== Ribosomal protein L25/Gln-tRNA synthetase, anti-codon-binding domain-containing protein (At4g23620), Arabidopsis thaliana ==

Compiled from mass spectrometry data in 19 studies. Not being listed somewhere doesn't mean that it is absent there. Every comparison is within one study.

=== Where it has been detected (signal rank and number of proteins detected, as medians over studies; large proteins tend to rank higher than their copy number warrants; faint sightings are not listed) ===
mature pollen	#1000 of 3700 (1 study)
root	#1500 of 7100 (4 studies, 990 to 1900)
leaf	#1700 of 4300 (1 study)
embryo	#1300 of 1900 (1 study)
whole plant	#3000 of 7700 (2 studies, 2900 to 3000)
seed	#3300 of 7800 (1 study)
seedling	#3200 of 5800 (5 studies, 1500 to 3700)

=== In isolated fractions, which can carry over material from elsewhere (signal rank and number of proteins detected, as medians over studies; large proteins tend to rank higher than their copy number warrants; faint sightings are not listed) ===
seed, monosomes	#960 of 6300 (1 study)
cell suspension culture, soluble fraction	#1600 of 6000 (1 study)

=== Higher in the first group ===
ciaf1-1 mutant vs wild type Col-0 — leaves of mature rosette of Arabidopsis thaliana — 1.3× (n=2)
pNHP1 line vs wild type — leaves of 28-day-old Arabidopsis thaliana plants — 2.5× (n=3)
pNHP2 line vs wild type — leaves of 28-day-old Arabidopsis thaliana plants — 2.4× (n=3)

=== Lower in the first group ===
Cvi-0 vs Col-0, imbibed seeds, monosomal fraction — seeds of Arabidopsis thaliana accession Cvi-0 vs seeds of Arabidopsis thaliana accession Col-0 — 4.9× (n=3)
Cvi-0 vs Col-0, imbibed seeds, polysomal fraction — seeds of Arabidopsis thaliana accession Cvi-0 vs seeds of Arabidopsis thaliana accession Col-0 — 2.6× (n=3)
nitrogen starvation vs control with nitrogen, in atg5 knockout — Arabidopsis thaliana plants — 1.5× (n=4)
nitrogen starvation vs control with nitrogen, in atg7 knockout — Arabidopsis thaliana plants — 2.6× (n=4)
nitrogen starvation vs control with nitrogen, in atg8 nine-gene mutant — Arabidopsis thaliana plants — 1.9× (n=4)

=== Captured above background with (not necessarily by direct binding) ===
mtIF3-HA pull-down vs wild-type control pull-down — anti-HA pull-downs from mitochondria purified from Arabidopsis thaliana — 8.7× (n=2)